**Pgm2 – Phosphoglucomutase 2 in Rattus norvegicus**

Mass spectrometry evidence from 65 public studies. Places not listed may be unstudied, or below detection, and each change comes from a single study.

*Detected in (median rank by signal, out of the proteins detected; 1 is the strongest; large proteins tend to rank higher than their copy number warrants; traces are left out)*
- lung — rank 490 of 7600 (2 studies, 400 to 590)
- submandibular gland — rank 460 of 4700 (1 study)
- NR8383 cells — rank 730 of 6000 (1 study)
- colon — rank 430 of 1800 (1 study)
- neurointermediate lobe of pituitary — rank 940 of 7400 (2 studies, 880 to 1000)
- right atrium — rank 850 of 5700 (1 study)
- glomerulus — rank 890 of 6200 (1 study)
- cochlea — rank 520 of 2000 (1 study)
- cardiomyocyte-neuron co-culture — rank 620 of 2500 (1 study)
- bone marrow mesenchymal stromal cells — rank 1100 of 7300 (1 study)
- left atrium — rank 960 of 5600 (1 study)
- INS-1E cells — rank 1400 of 10000 (1 study)
- primitive heart tube — rank 1200 of 7100 (1 study)
- cultured neuronal cells — rank 1100 of 6300 (1 study)
- kidney — rank 1100 of 6200 (4 studies, 1100 to 1300)
- right ventricle — rank 1100 of 5300 (1 study)
- prostate — rank 940 of 3900 (1 study)
- cardiac fibroblasts — rank 800 of 2800 (1 study)
- left ventricle — rank 1200 of 5400 (1 study)
- heart left ventricle — rank 970 of 3300 (4 studies, 920 to 1600)
- PC12 cells — rank 1100 of 3700 (2 studies, 1000 to 1200)
- heart primordium — rank 1500 of 7200 (1 study)
- thymus — rank 1100 of 3800 (1 study)
- heart — rank 1200 of 4300 (8 studies, middle half 1200 to 1400)
- ovary — rank 940 of 2400 (1 study)
- nucleus accumbens — rank 1600 of 5900 (2 studies)
- skeletal muscle — rank 1200 of 3400 (1 study)
- kidney tubules — rank 1800 of 5900 (1 study)
- testis — rank 1600 of 4400 (2 studies, 1500 to 1800)
- oligodendrocyte precursor cells — rank 1500 of 3400 (1 study)
- trigeminal ganglion — rank 1900 of 4800 (1 study)
- hippocampus — rank 2300 of 6800 (4 studies, 1500 to 3400)
- liver — rank 1700 of 3700 (7 studies, 1100 to 2000)
- astrocytes — rank 1800 of 3700 (1 study)
- cardiomyocytes — rank 1900 of 4200 (2 studies, 1400 to 2400)
- spinal cord — rank 2500 of 6700 (2 studies, 1600 to 3300)
- INS-1 cells — rank 2200 of 5000 (1 study)
- R28 cells — rank 2000 of 4200 (1 study)
- Sertoli cells — rank 2100 of 4400 (1 study)
- cerebellum molecular layer — rank 2400 of 5100 (1 study)
- cerebellar white matter — rank 2400 of 4900 (1 study)
- spermatocytes — rank 2400 of 4300 (1 study)
- spermatids — rank 2500 of 4200 (1 study)
- cortical neurons — rank 2900 of 4700 (1 study)
- medial amygdala — rank 3000 of 4500 (1 study)
- frontal cortex — rank 3600 of 5800 (2 studies, 3100 to 4000)

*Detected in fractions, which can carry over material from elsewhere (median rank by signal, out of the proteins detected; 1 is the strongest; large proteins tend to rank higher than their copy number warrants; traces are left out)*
- INS-1E cells, cytoplasm — rank 780 of 6800 (1 study)
- cultured neuronal cells, culture medium — rank 660 of 2900 (1 study)

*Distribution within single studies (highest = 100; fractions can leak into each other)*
- lung 100, kidney 37, skeletal muscle 24, testis 17
- fractions of INS-1E cells: cytoplasm 100, whole 39, nucleus 1, membranes 1

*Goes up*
- right cerebral cortex of adult rats; MCAO with 14 days reperfusion vs sham: 2.4x (n=4)
- neonatal rat ventricular myocytes in culture; Tbx18 transduction vs GFP transduction: 1.5x (n=5)

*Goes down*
- colonic epithelial cells isolated from male Wistar Munich rats; bile acid diet (1% w/w, 10 days) vs control diet: 1.4x (n=5)
- membrane-enriched fraction of rat L6 myoblast cell line differentiated into myotubes; 3 days of differentiation vs undifferentiated myoblasts: 1.4x (n=3)
- membrane-enriched fraction of rat L6 myoblast cell line differentiated into myotubes; 7-day myotubes vs undifferentiated myoblasts: 1.3x (n=3)

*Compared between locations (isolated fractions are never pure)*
- Rattus norvegicus; cardiac fibroblasts vs cardiomyocytes: 2.4x higher (n=3)
- femoral bone tissue of rats; defect callus with scaffold vs contralateral bone, diabetic rats, 21 days: 1.5x lower (n=4)
- Rattus norvegicus INS-1E cells; cytoplasm vs total lysate: 2x higher (n=3)
- Rattus norvegicus INS-1E cells; membrane fraction vs total lysate: 71x lower (n=3)
- Rattus norvegicus INS-1E cells; nucleus vs total lysate: 49x lower (n=3)
- Rattus norvegicus; kidney vs liver: 1.7x higher (n=3)
- Rattus norvegicus; tubules vs glomeruli, after ex vivo perifusion: 3.3x lower (n=3)
- Rattus norvegicus; lung vs kidney: 2.5x higher (n=4)
- Rattus norvegicus; testis vs kidney: 2.2x lower (n=4)